== Rattus norvegicus 7-methylguanosine phosphate-specific 5'-nucleotidase (Nt5c3b) [Q6AYP7] ==

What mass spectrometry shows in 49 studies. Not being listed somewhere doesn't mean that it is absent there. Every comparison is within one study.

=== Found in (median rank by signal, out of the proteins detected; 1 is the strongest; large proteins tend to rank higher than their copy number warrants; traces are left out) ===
- INS-1E cells	no. 1700 of 10000 (1 study)
- RCS cells	no. 980 of 3400 (1 study)
- thymus	no. 1100 of 3800 (1 study)
- cultured neuronal cells	no. 1500 of 6300 (1 study)
- testis	no. 1100 of 3000 (4 studies, 950 to 2000)
- ovary	no. 970 of 2400 (1 study)
- Sertoli cells	no. 1400 of 4400 (1 study)
- PC12 cells	no. 1300 of 3600 (3 studies, 500 to 1300)
- spermatids	no. 1600 of 4200 (1 study)
- INS-1 cells	no. 1800 of 5000 (1 study)
- spermatocytes	no. 1800 of 4300 (1 study)
- spleen	no. 1500 of 2600 (1 study)
- INS-1 832/13 cells	no. 1700 of 3200 (1 study)
- cerebellar white matter	no. 2000 of 4900 (1 study)
- cortical neurons	no. 2000 of 4700 (1 study)
- frontal cortex	no. 2300 of 5800 (2 studies, 1200 to 3300)
- NR8383 cells	no. 2300 of 6000 (1 study)
- heart primordium	no. 2700 of 7200 (1 study)
- astrocytes	no. 1900 of 3700 (1 study)
- cardiomyocytes	no. 2200 of 4200 (2 studies, 1400 to 3000)
- kidney	no. 2700 of 6200 (4 studies, 2000 to 3200)
- left ventricle	no. 2500 of 5400 (1 study)
- liver	no. 2600 of 5900 (2 studies, 1800 to 3400)
- right ventricle	no. 2500 of 5300 (1 study)
- spinal cord	no. 2500 of 5500 (2 studies, 2300 to 2800)
- right atrium	no. 2600 of 5700 (1 study)
- cerebellum molecular layer	no. 2500 of 5100 (1 study)
- brain	no. 2000 of 3200 (5 studies, 1600 to 2500)
- left atrium	no. 2700 of 5600 (1 study)
- primitive heart tube	no. 3100 of 7100 (1 study)
- lung	no. 2700 of 5100 (3 studies, 1900 to 4500)
- prostate	no. 2400 of 3900 (1 study)
- hippocampus	no. 3600 of 8000 (3 studies, 3600 to 3800)
- skeletal muscle	no. 2400 of 3400 (1 study)
- lateral septum	no. 2600 of 3800 (1 study)
- heart	no. 2900 of 4500 (6 studies, 2400 to 3600)
- neurointermediate lobe of pituitary	no. 3700 of 7400 (2 studies, 3000 to 4300)
- medial prefrontal cortex	no. 3100 of 4500 (1 study)
- nucleus accumbens	no. 3600 of 5900 (2 studies, 2200 to 5000)

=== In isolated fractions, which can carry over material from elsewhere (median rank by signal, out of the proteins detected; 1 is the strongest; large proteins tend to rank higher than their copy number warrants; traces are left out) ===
- INS-1E cells, cytoplasm	no. 830 of 6800 (1 study)

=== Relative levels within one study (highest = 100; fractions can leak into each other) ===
- testis 100, spleen 35, brain 28, kidney 19, down to liver 12
- testis 100, skeletal muscle 32, kidney 29, lung 28
- fractions of INS-1E cells: cytoplasm 100, whole 34, membranes 3, nucleus 2

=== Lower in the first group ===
- doxorubicin vs saline — hearts of young Sprague-Dawley rats, males and females pooled — 1.9x (n=6)
- ZSF1 obese HFpEF vs WKY control — liver of rats — 1.9x (n=5)
- Tbx18 transduction vs GFP transduction — neonatal rat ventricular myocytes in culture — 1.4x (n=5)

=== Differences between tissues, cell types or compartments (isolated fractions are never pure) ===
- cardiac fibroblasts vs cardiomyocytes — Rattus norvegicus — 3x lower (n=3)
- cytoplasm vs total lysate — Rattus norvegicus INS-1E cells — 2.3x higher (n=3)
- membrane fraction vs total lysate — Rattus norvegicus INS-1E cells — 12x lower (n=3)
- nucleus vs total lysate — Rattus norvegicus INS-1E cells — 21x lower (n=3)
- testis vs liver, both fresh frozen — Rattus norvegicus — 5.6x higher (n=4)
- testis vs kidney — Rattus norvegicus — 3.6x higher (n=4)